**hsp-60 (Chaperonin homolog Hsp-60, mitochondrial), Caenorhabditis elegans**

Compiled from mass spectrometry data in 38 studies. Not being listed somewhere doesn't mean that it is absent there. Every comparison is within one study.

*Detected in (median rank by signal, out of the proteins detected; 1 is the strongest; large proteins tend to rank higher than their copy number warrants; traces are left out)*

  whole animal	rank 26 of 4300 (5 studies, 15 to 41)
  L4 larva	rank 34 of 3800 (2 studies, 29 to 39)
  young adult	rank 32 of 3000 (4 studies, 29 to 62)
  larva	rank 38 of 3300 (1 study)
  dauer larva	rank 39 of 3100 (1 study)
  intestine	rank 47 of 2100 (1 study)
  gonad	rank 52 of 2500 (1 study)
  whole body	rank 74 of 4700 (11 studies, middle half 35 to 130)
  germline	rank 36 of 720 (1 study)
  whole organism	rank 92 of 3800 (7 studies, 28 to 140)
  whole worm	rank 79 of 1400 (1 study)
  adult worm	rank 100 of 2100 (1 study)
  whole body (Caenorhabditis elegans with Salmonella enterica)	rank 43 of 320 (1 study)
  gravid adult	rank 140 of 3400 (1 study)
  embryo	rank 130 of 1900 (1 study)

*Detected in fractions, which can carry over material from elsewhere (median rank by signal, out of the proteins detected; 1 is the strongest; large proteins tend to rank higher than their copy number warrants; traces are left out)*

  larva, soluble fraction	rank 7 of 790 (1 study)
  whole-animal lysate, soluble fraction	rank 39 of 4000 (1 study)
  whole animal, insoluble fraction	rank 100 of 3900 (1 study)
  L4 larva, mitochondria	rank 140 of 5900 (1 study)
  whole animal, polysomes	rank 150 of 2900 (1 study)
  whole-animal lysate, insoluble fraction	rank 570 of 2700 (1 study)

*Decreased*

  adult day 10 vs adult day 1 [single whole adult Caenorhabditis elegans worms]: 2.6× (n=10)
  adult day 5 vs adult day 1 [single whole adult Caenorhabditis elegans worms]: 2.4× (n=11)
  day 6 vs day 0, wild type [insoluble protein aggregates from Caenorhabditis elegans]: 2.1× (n=3)
  added Hsp16.2 vs no added chaperone [insoluble fraction of lysate from non-synchronized hsp-17 deletion Caenorhabditis elegans heated at 37 °C]: 2× (n=4)
  added Sip1 vs no added chaperone [insoluble fraction of lysate from non-synchronized hsp-17 deletion Caenorhabditis elegans heated at 37 °C]: 1.8× (n=4)
  day 15 vs day 1 of adulthood, wild type [whole adult C. elegans worms]: 1.7× (n=4)

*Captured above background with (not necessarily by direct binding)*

  telomeric DNA (TTAGGC)n pull-down vs control DNA (AGGTCA)n pull-down [biotinylated DNA pull-downs from nuclear-enriched extracts of gravid adult Caenorhabditis elegans]: 2.7× (n=8, technical repeats)
  GCN-1 pull-down vs N2 control [GFP-Trap pull-downs from Caenorhabditis elegans]: 2.1× (n=3)